60S ribosomal protein L12-3 (LOC103641586), Zea mays

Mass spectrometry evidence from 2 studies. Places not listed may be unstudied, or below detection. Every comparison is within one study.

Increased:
callus induced from mature embryo (one month) vs mature embryo, in callus induced in culture from mature zygotic embryos of maize Tuxpeño VS-535 vs mature zygotic embryos of maize Tuxpeño VS-535: 1.7x (n=3)
PEG osmotic stress vs control in tolerant line, in leaves of popcorn maize seedlings of the osmotic-tolerant inbred line 1824-2: 1.6x (n=3)
PEG osmotic stress vs control in sensitive line, in leaves of popcorn maize seedlings of the osmotic-sensitive inbred line 1877-3: 2.7x (n=3)